Gm12695 (Uncharacterized protein C1orf87 homolog) in Mus musculus [A2AGB2]

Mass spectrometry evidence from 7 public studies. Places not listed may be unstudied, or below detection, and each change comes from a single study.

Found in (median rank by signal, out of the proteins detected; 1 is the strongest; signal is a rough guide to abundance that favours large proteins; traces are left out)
alveolar type 2 cells [rank 2400 of 3700 (1 study)]
forebrain [rank 4600 of 7600 (1 study)]
lung [rank 5200 of 7900 (5 studies, 3100 to 5900)]